Chlorocebus sabaeus TMEM177 Transmembrane protein 177

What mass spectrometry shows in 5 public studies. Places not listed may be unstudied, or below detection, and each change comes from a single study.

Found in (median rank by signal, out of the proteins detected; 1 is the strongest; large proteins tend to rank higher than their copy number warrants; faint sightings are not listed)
- COS-7 cells — no. 2300 of 7900 (1 study)
- Vero E6 cells (Chlorocebus sabaeus with Severe acute respiratory syndrome coronavirus 2) — no. 1900 of 4400 (3 studies, 1400 to 3200)
- Vero E6 cells — no. 3500 of 6100 (1 study)

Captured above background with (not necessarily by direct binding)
- GFP-Rac1 Q61L pull-down vs GFP alone — anti-GFP pull-downs from transfected COS7 cells — quantified only in Rac1 Q61L (n=3)